OJ1753_E03.112, Beta-alanine synthases in Oryza sativa [B9FX93]

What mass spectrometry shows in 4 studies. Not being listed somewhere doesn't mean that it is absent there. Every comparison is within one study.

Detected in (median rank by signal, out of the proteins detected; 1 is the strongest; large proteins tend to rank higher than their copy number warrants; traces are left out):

seed | rank 1000 of 6000 (1 study)
seedling | rank 1700 of 4200 (1 study)
leaf | rank 2500 of 7800 (3 studies, 1400 to 3900)

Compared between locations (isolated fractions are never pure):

seed vs leaf, in Oryza sativa: 1.7-fold higher (n=3)